Title: CLTC (Clathrin heavy chain) in Equus caballus [A0A3Q2GYQ4]

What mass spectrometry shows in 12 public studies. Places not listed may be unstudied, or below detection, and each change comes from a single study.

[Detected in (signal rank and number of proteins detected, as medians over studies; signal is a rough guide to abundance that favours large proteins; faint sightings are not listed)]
  myofibroblasts	#38 of 3200 (1 study)
  yolk sac fluid	#54 of 660 (1 study)
  uterine fluid	#60 of 360 (1 study)
  synovial fluid	#100 of 670 (1 study)
  endometrium	#180 of 2000 (1 study)
  dental pulp	#120 of 880 (1 study)
  right ventricle	#320 of 4600 (1 study)
  deep digital flexor tendon	#320 of 3900 (1 study)
  common digital extensor tendon	#400 of 3800 (1 study)
  superficial digital flexor tendon	#480 of 4600 (1 study)
  articular cartilage	#460 of 3000 (1 study)
  left atrium	#560 of 3100 (3 studies, 350 to 940)
  right atrium	#710 of 3900 (2 studies, 220 to 1200)
  left ventricle	#690 of 3600 (2 studies, 340 to 1000)
  seminal plasma	#350 of 550 (1 study)

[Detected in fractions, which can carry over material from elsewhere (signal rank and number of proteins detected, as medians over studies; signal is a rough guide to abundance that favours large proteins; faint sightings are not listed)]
  endometrial mesenchymal stem cells, culture medium	#33 of 230 (1 study)
  superficial digital flexor tendon, interfascicular matrix	#73 of 370 (1 study)
  myofibroblasts, culture medium	#160 of 610 (1 study)